# Arl2 – ADP-ribosylation factor-like protein 2, Rattus norvegicus

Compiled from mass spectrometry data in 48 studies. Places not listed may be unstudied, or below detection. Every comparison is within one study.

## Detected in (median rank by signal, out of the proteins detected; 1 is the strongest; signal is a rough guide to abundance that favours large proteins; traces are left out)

• heart primordium: rank 1100 of 7200 (1 study)
• cerebral cortex: rank 970 of 3900 (1 study)
• INS-1E cells: rank 1700 of 10000 (1 study)
• primitive heart tube: rank 1500 of 7100 (1 study)
• oligodendrocyte precursor cells: rank 1300 of 3400 (1 study)
• nucleus accumbens: rank 1800 of 5900 (2 studies)
• cultured neuronal cells: rank 2000 of 6300 (1 study)
• spinal cord: rank 2000 of 5500 (4 studies, 1000 to 3000)
• INS-1 832/13 cells: rank 1500 of 3200 (1 study)
• trigeminal ganglion: rank 1900 of 4800 (1 study)
• neurointermediate lobe of pituitary: rank 2400 of 7400 (2 studies, 2300 to 2600)
• medial prefrontal cortex: rank 1900 of 4500 (1 study)
• kidney tubules: rank 2300 of 5900 (1 study)
• PC12 cells: rank 1800 of 3600 (3 studies, 800 to 2200)
• lateral septum: rank 1900 of 3800 (1 study)
• frontal cortex: rank 2500 of 5800 (2 studies, 1900 to 3100)
• cerebellar white matter: rank 2300 of 4900 (1 study)
• astrocytes: rank 2100 of 3700 (1 study)
• lung: rank 2400 of 5100 (3 studies, 1300 to 2600)
• testis: rank 1800 of 2900 (3 studies, 1700 to 3100)
• hippocampus: rank 2400 of 4800 (7 studies, 1800 to 3100)
• cerebellum molecular layer: rank 2500 of 5100 (1 study)
• glomerulus: rank 2800 of 6200 (1 study)
• bone marrow mesenchymal stromal cells: rank 3300 of 7300 (1 study)
• brain: rank 2200 of 3200 (5 studies, 1400 to 3300)
• cardiomyocytes: rank 2900 of 5500 (1 study)
• right ventricle: rank 2900 of 5300 (1 study)
• kidney: rank 2900 of 5100 (5 studies, 1600 to 3800)
• NR8383 cells: rank 3200 of 6000 (1 study)
• left atrium: rank 3100 of 5600 (1 study)
• medial amygdala: rank 2800 of 4500 (1 study)
• right atrium: rank 3300 of 5700 (1 study)
• left ventricle: rank 3200 of 5400 (1 study)
• liver: rank 3100 of 4600 (3 studies, 2300 to 3200)
• heart: rank 3900 of 6400 (3 studies, 2400 to 4400)

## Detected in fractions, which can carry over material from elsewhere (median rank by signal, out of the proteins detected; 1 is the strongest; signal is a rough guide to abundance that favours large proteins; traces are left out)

• INS-1E cells, cytoplasm: rank 870 of 6800 (1 study)

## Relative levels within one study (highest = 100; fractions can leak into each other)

• fractions of INS-1E cells: cytoplasm 100, whole 34, membranes 9, nucleus 4

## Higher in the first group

• membrane-enriched fraction of rat L6 myoblast cell line differentiated into myotubes | 3 days of differentiation vs undifferentiated myoblasts | 1.8x (n=3)
• membrane-enriched fraction of rat L6 myoblast cell line differentiated into myotubes | 7-day myotubes vs undifferentiated myoblasts | 3.6x (n=3)
• rat PC12 cells (total cell lysate) | ATG5 knockout vs wild type | 1.6x (n=3)

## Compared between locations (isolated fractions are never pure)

• Rattus norvegicus INS-1E cells | cytoplasm vs total lysate | 2.1x higher (n=3)
• Rattus norvegicus INS-1E cells | membrane fraction vs total lysate | 4.6x lower (n=3)
• Rattus norvegicus INS-1E cells | nucleus vs total lysate | 9.6x lower (n=3)
• Rattus norvegicus | liver vs brain | 3x lower (n=8, technical repeats)